Translocon-associated protein subunit beta (CELE_K08F4.3) in Caenorhabditis elegans [Q21352]

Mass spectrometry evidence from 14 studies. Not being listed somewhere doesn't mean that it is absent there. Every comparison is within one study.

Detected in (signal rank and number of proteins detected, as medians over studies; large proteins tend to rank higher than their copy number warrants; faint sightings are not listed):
  gonad  #1500 of 2500 (1 study)
  whole body  #2300 of 5100 (3 studies, 2100 to 2500)
  whole animal  #2400 of 5000 (3 studies, 2000 to 3300)
  whole organism  #2200 of 3800 (5 studies, 1400 to 3000)
  young adult  #3500 of 5400 (1 study)

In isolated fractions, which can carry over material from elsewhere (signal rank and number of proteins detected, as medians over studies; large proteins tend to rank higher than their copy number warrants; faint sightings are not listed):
  whole animal, polysomes  #740 of 2900 (1 study)

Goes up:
  cisplatin (300 ug/ml, 6 h) vs untreated, in sek-1 mutants — 1-day-old adult Caenorhabditis elegans sek-1 mutant worms — 1.5-fold (n=4)

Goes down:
  day 6 vs day 0, wild type — insoluble protein aggregates from Caenorhabditis elegans — quantified only in wt D0 (n=3)

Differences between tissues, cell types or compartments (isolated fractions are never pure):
  gonad vs intestine, tissue pooled from five worms — Caenorhabditis elegans — quantified only in gonad, 5 worms (n=4)